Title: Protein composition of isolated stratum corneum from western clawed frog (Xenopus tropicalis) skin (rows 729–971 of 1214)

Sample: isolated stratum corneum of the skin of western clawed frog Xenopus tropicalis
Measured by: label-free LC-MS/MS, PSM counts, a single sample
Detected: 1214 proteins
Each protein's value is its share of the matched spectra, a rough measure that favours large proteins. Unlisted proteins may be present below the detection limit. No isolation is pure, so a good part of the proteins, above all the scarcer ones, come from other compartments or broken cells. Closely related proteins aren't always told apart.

ckap4 Cytoskeleton-associated protein 4	300 ppm
n4bp2l2 Pyruvate dehydrogenase E1 component subunit alpha	300 ppm
siae Sialic acid acetylesterase	300 ppm
lmnb2 Lamin B2	300 ppm
XB5836416 Rho crystallin	300 ppm
rab25 RAB25, member RAS oncogene family	300 ppm
ran GTP-binding nuclear protein Ran	300 ppm
flii FLII actin remodeling protein	300 ppm
afdn Afadin, adherens junction formation factor	300 ppm
ampd3 AMP deaminase	300 ppm
LOC550060 Delta-1-pyrroline-5-carboxylate synthase	300 ppm
st3gal3 Small nuclear ribonucleoprotein, U5 200kDa subunit	300 ppm
clint1 Clathrin interactor 1	250 ppm
XB5871767 Provisional ortholog of glutamine amidotransferase-like class 1 domain-containing 3B	250 ppm
naca Nascent polypeptide-associated complex subunit alpha	250 ppm
pitpna Phosphatidylinositol transfer protein alpha	250 ppm
cbr1.3 Carbonyl reductase 1, gene 2	250 ppm
gorasp1 MGC69226 protein	250 ppm
rps16 Ribosomal protein S16	250 ppm
rps23 40S ribosomal protein S23	250 ppm
smap1 Small ArfGAP 1	250 ppm
tmed2 Transmembrane emp24 domain trafficking protein 2	250 ppm
A0A803J5W4 Beta-enolase	250 ppm
pgam1 Phosphoglycerate mutase	250 ppm
XENTR_v90030334mg Uncharacterized protein	250 ppm
eif4b Eukaryotic translation initiation factor 4B	250 ppm
psmb7 Proteasome subunit beta	250 ppm
rpl21 60S ribosomal protein L21	250 ppm
LOC100497910 Thioredoxin	250 ppm
mpn-prov Mpn-prov protein	250 ppm
eif3h Eukaryotic translation initiation factor 3 subunit H	250 ppm
rpl22 Uncharacterized protein	250 ppm
tmed7 Transmembrane p24 trafficking protein 7	250 ppm
vapb VAMP (vesicle-associated membrane protein)-associated protein B and C	250 ppm
twf1 Twinfilin-1	250 ppm
lgals1.3 Lectin, galactoside-binding, soluble, 1, gene 3	250 ppm
slc8a1 Solute carrier family 8 (sodium/calcium exchanger), member 1	250 ppm
rpl30 60S ribosomal protein L30	250 ppm
arhgap1 Arhgap1 protein	250 ppm
npm1 Nucleophosmin	250 ppm
A9ULQ0 Histone H3	250 ppm
cox2 Cytochrome c oxidase subunit 2	250 ppm
cnn2 Calponin	250 ppm
rpl36 Large ribosomal subunit protein eL36	250 ppm
ppp3r1 Protein phospatase 3 regulatory subunit B alpha isoform type 1	250 ppm
rpl19 Ribosomal protein L19	250 ppm
A0A6I8QQV5 H15 domain-containing protein	250 ppm
qpct Glutaminyl-peptide cyclotransferase	250 ppm
ddx6 Probable ATP-dependent RNA helicase ddx6	250 ppm
A0A803JYT3 NSFL1 cofactor p47	250 ppm
XENTR_v90030442mg Sulfotransferase	250 ppm
psat1 Phosphoserine aminotransferase	250 ppm
sod2 Superoxide dismutase	250 ppm
ttll12 Tubulin tyrosine ligase-like 12	250 ppm
pdcd4 Programmed cell death protein 4	250 ppm
rps9 40S ribosomal protein S9	250 ppm
arl6ip5 PRA1 family protein	250 ppm
ssr1 Signal sequence receptor subunit alpha	250 ppm
slc25a1 Solute carrier family 25 (Mitochondrial carrier citrate transporter), member 1	250 ppm
rpl26 Ribosomal protein L26	250 ppm
fubp3 Far upstream element binding protein 3	250 ppm
sdhb Succinate dehydrogenase [ubiquinone] iron-sulfur subunit, mitochondrial	250 ppm
gcnt1 Glucosaminyl (N-acetyl) transferase 1	250 ppm
gphn Domain E	250 ppm
lad1 Ladinin 1	250 ppm
mapre1 Microtubule-associated protein RP/EB family member 1	250 ppm
c1qbp Complement component 1 Q subcomponent-binding protein, mitochondrial	250 ppm
acss2.2 Acetyl-coenzyme A synthetase	250 ppm
psme2 Proteasome activator subunit 2	250 ppm
mapk14 Mitogen-activated protein kinase	250 ppm
napa N-ethylmaleimide-sensitive factor attachment protein, alpha	250 ppm
A0A803JKX0 Uncharacterized protein	250 ppm
ppm1b Protein phosphatase, Mg2+/Mn2+-dependent 1B	250 ppm
atic 5-aminoimidazole-4-carboxamide ribonucleotide formyltransferase	250 ppm
nckap1 NCK-associated protein 1	250 ppm
srsf5a Keratin 5, gene 1	250 ppm
idh3a Isocitrate dehydrogenase	250 ppm
eif3d Eukaryotic translation initiation factor 3 subunit D	250 ppm
ndufb9 Complex I-B22	250 ppm
sec13 GATOR complex protein SEC13	250 ppm
hsd17b4 Peroxisomal multifunctional enzyme type 2	250 ppm
eif5 Eukaryotic translation initiation factor 5	250 ppm
LOC407938 Cathepsin C	250 ppm
krasl Kirsten rat sarcoma viral oncogene homolog	250 ppm
A0A803KBM4 Ig-like domain-containing protein	250 ppm
vps4b Vesicle-fusing ATPase	250 ppm
dctn2 Dynactin subunit 2	250 ppm
capza2 F-actin-capping protein subunit alpha	250 ppm
ostf1 Osteoclast stimulating factor 1	250 ppm
fam3a FAM3 metabolism-regulating-signaling molecule A	250 ppm
btf3l4 Transcription factor BTF3 homolog 4	250 ppm
eml3 Echinoderm microtubule associated protein like 3	250 ppm
nomo3 LOC100158535 protein	250 ppm
LOC100037901 Hemoglobin subunit delta	250 ppm
coro7 Coronin	250 ppm
ppm1a Protein phosphatase, Mg2+/Mn2+-dependent 1A	250 ppm
khsrp KH-type splicing regulatory protein	250 ppm
LOC116412419 Uncharacterized transmembrane protein DDB_G0289901-like	250 ppm
oxsr1 Non-specific serine/threonine protein kinase	250 ppm
stard15 START domain-containing protein 10	250 ppm
usp14 Ubiquitin carboxyl-terminal hydrolase	250 ppm
psmb1 Proteasome subunit beta	250 ppm
B1H1Z2 Acidic leucine-rich nuclear phosphoprotein 32 family member	250 ppm
hla-a MHC class I antigen	250 ppm
angpt4.2 ADP-ribosylation factor-like 10B	250 ppm
osbpl2 Oxysterol-binding protein-like 2	250 ppm
dctn1 Dynactin subunit 1	250 ppm
acsl1 Acyl-CoA synthetase long chain family member 1 protein	250 ppm
baiap2l1 BAI1-associated protein 2-like 1	250 ppm
idh2 Isocitrate dehydrogenase	250 ppm
tmx1 Novel protein containing thioredoxin domain	250 ppm
ndufs2 NADH:ubiquinone oxidoreductase core subunit S2	250 ppm
rab6a RAB6A, member RAS oncogene family	250 ppm
nipsnap2 Glioblastoma amplified sequence	250 ppm
nmral1 NmrA-like family domain containing 1	250 ppm
ogt O-GlcNAc transferase subunit p110	250 ppm
tm9sf3 Transmembrane 9 superfamily member	250 ppm
gpx1 Glutathione peroxidase	250 ppm
aldh3b2 Aldehyde dehydrogenase	250 ppm
pacsin2 Protein kinase C and casein kinase substrate in neurons 2	250 ppm
arfip1 ADP ribosylation factor interacting protein 1	250 ppm
sacm1l SAC domain-containing protein	250 ppm
dlat Acetyltransferase component of pyruvate dehydrogenase complex	250 ppm
akr1b1 Aldo-keto reductase family 1, member B1 (aldose reductase)	250 ppm
XB5919979 Provisional ortholog of cytochrome P450, family 2, subfamily c, polypeptide 55	250 ppm
naa10 ARD1 homolog A, N-acetyltransferase (S. cerevisiae)	250 ppm
skp1 S-phase kinase-associated protein 1	250 ppm
cep20 Dihydropyrimidinase-related protein 3	250 ppm
fam3b FAM3 metabolism-regulating-signaling molecule B	250 ppm
dbt Dihydrolipoamide acetyltransferase component of pyruvate dehydrogenase complex	250 ppm
arl8b ADP ribosylation factor like GTPase 8B	200 ppm
asl LOC100127798 protein	200 ppm
rpl27a Ribosomal protein L27a	200 ppm
pafah1b3 Platelet-activating factor acetylhydrolase 1b catalytic subunit 3	200 ppm
uqcrfs1 Cytochrome b-c1 complex subunit Rieske, mitochondrial	200 ppm
cybc1 Cytochrome b-245 chaperone 1 homolog	200 ppm
XB5843130 Large ribosomal subunit protein P2	200 ppm
XENTR_v90026698mg Glucose-induced degradation protein 8 homolog isoform X3	200 ppm
mgst3 Microsomal glutathione S-transferase 3	200 ppm
hnrnpu Heterogeneous nuclear ribonucleoprotein U (scaffold attachment factor A)	200 ppm
gspt1 G1 to S phase transition 1	200 ppm
cox4i1 Cytochrome c oxidase subunit 4	200 ppm
dync1li2 Dynein light intermediate chain	200 ppm
tbca Tubulin-specific chaperone A	200 ppm
txn Thioredoxin	200 ppm
tf Serotransferrin	200 ppm
rpl38 60S ribosomal protein L38	200 ppm
mcu Calcium uniporter protein	200 ppm
hnrnpc Heterogeneous nuclear ribonucleoprotein C (C1/C2)	200 ppm
ftmt Ferritin	200 ppm
ptges3 Prostaglandin E synthase 3	200 ppm
relch RAB11-binding protein RELCH homolog	200 ppm
nop56 NOP56 ribonucleoprotein	200 ppm
A0A6I8Q9X7 Cytochrome b-c1 complex subunit 7	200 ppm
rps24 40S ribosomal protein S24	200 ppm
nola2 Ribonucloprotein	200 ppm
LOC100496379 Ficolin-1-B	200 ppm
palm3 Paralemmin 3	200 ppm
RTN4 Reticulon	200 ppm
cyb5a Cytochrome b5 type A (microsomal)	200 ppm
A0A803KGA7 P-type domain-containing protein	200 ppm
psmd8 26S proteasome non-ATPase regulatory subunit 8	200 ppm
mpdu1 Mannose-P-dolichol utilization defect 1 protein homolog	200 ppm
rps26 40S ribosomal protein S26	200 ppm
ythdc2 Glycine cleavage system H protein	200 ppm
XENTR_v90027598mg Uncharacterized protein	200 ppm
arpc1a Actin related protein 2/3 complex subunit 1A	200 ppm
prps2 Ribose-phosphate pyrophosphokinase 2	200 ppm
lrrc1 Leucine rich repeat containing 1	200 ppm
pgls 6-phosphogluconolactonase	200 ppm
ddt D-dopachrome decarboxylase	200 ppm
tmx4 Novel protein containing thioredoxin domain	200 ppm
ndufs3 Complex I-30kD	200 ppm
tmed4 Transmembrane p24 trafficking protein 4	200 ppm
anp32b Acidic leucine-rich nuclear phosphoprotein 32 family member B	200 ppm
gpd1l Glycerol-3-phosphate dehydrogenase 1-like protein	200 ppm
tfam Transcription factor A, mitochondrial	200 ppm
pla2g1bl Phospholipase A2	200 ppm
stmn1 Stathmin	200 ppm
LOC100488099 Alcohol dehydrogenase 1A (class I), alpha polypeptide	200 ppm
rps27 Ribosomal protein S27	200 ppm
hdgf Heparin binding growth factor	200 ppm
A0A803JYB8 Histocompatibility minor 13	200 ppm
golph3l Golgi phosphoprotein 3-like	200 ppm
XENTR_v900284251mg UBR-type domain-containing protein	200 ppm
psmb6 Proteasome subunit beta	200 ppm
hnrnpr Heterogeneous nuclear ribonucleoprotein R	200 ppm
eif3j Eukaryotic translation initiation factor 3 subunit J	200 ppm
chmp4b Charged multivesicular body protein 4b	200 ppm
sfpq Splicing factor proline and glutamine-rich	200 ppm
acad9 Acyl-CoA dehydrogenase family member 9	200 ppm
ndufv2 NADH:ubiquinone oxidoreductase core subunit V2	200 ppm
ddx19b RNA helicase	200 ppm
dlst Dihydrolipoyllysine-residue succinyltransferase component of 2-oxoglutarate dehydrogenase complex, mitochondrial	200 ppm
ipo5 Importin 5	200 ppm
sf3b3 Splicing factor 3b subunit 3	200 ppm
me2 Malic enzyme	200 ppm
ctsd Cathepsin D	200 ppm
kiaa2013 KIAA2013	200 ppm
bckdhb Branched chain keto acid dehydrogenase E1, beta polypeptide	200 ppm
tardbp TAR DNA-binding protein 43	200 ppm
strap Serine/threonine kinase receptor-associated protein	200 ppm
ift88 Calcium-transporting ATPase	200 ppm
ube2l3 Ubiquitin conjugating enzyme E2 L3	200 ppm
metap1 Methionine aminopeptidase 1	200 ppm
vbp1 Prefoldin subunit 3	200 ppm
aldh1l2 10-formyltetrahydrofolate dehydrogenase	200 ppm
bcat1 Branched chain amino-acid transaminase 1, cytosolic	200 ppm
LOC779602 LOC779602 protein	200 ppm
usp9x Ubiquitinyl hydrolase 1	200 ppm
ppp1r7 Protein phosphatase 1 regulatory subunit 7	200 ppm
sec23ip LOC100158641 protein	200 ppm
mark2 Microtubule affinity-regulating kinase 2	200 ppm
gnpda1 Glucosamine-6-phosphate isomerase	200 ppm
pgk1 Phosphoglycerate kinase	200 ppm
park7 Maillard deglycase	200 ppm
gemin7 Novel protein orthologous to chromosome 6 open reading frame 55	200 ppm
hypk Huntingtin interacting protein K	200 ppm
appl2 Adaptor protein, phosphotyrosine interacting with PH domain and leucine zipper 2	200 ppm
hnrnpm Heterogeneous nuclear ribonucleoprotein M	200 ppm
nutf2 Nuclear transport factor 2	200 ppm
bicdl2 BICD family-like cargo adapter 2	200 ppm
dbnl Drebrin like	200 ppm
atp2b2 Calcium-transporting ATPase	200 ppm
appl1 Adaptor protein, phosphotyrosine-interacting with PH domain and leucine zipper 1	200 ppm
plxnb2 Plexin B2	200 ppm
lman2 Lectin, mannose-binding 2	200 ppm
gnmt Glycine N-methyltransferase	200 ppm
ap1g1 AP-1 complex subunit gamma	200 ppm
pyp Inorganic diphosphatase	200 ppm
LOC100145082 Sulfotransferase	200 ppm
dnajb11 DnaJ homolog subfamily B member 11	200 ppm
LOC116410826 Keratin-associated protein 10-4-like	200 ppm
mapk13 Mitogen-activated protein kinase 13	200 ppm
sub1 Activated RNA polymerase II transcriptional coactivator p15	200 ppm
dnajb1 Gasdermin E	200 ppm
srsf1 Serine/arginine-rich splicing factor 1	200 ppm
xpo6 Hexosyltransferase	200 ppm
A0A6I8S8Z9 Uncharacterized protein	200 ppm
LOC116406747 Fructose-bisphosphatase	200 ppm
fbl Fibrillarin	200 ppm
mhc1a MHC class I antigen	200 ppm
rars1 Arginine--tRNA ligase, cytoplasmic	200 ppm